PADG_04099 5-aminoimidazole-4-carboxamide ribonucleotide formyltransferase, Paracoccidioides brasiliensis

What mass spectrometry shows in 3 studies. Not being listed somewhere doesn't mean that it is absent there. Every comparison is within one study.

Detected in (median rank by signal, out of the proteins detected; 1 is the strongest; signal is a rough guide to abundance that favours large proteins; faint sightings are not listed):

* yeast cells	#63 of 1200 (1 study)
* cultured cells	#150 of 1000 (2 studies, 120 to 170)

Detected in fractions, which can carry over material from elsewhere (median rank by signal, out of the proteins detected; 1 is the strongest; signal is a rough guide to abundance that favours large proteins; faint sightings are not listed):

* cultured cells, extracellular vesicles	#64 of 660 (1 study)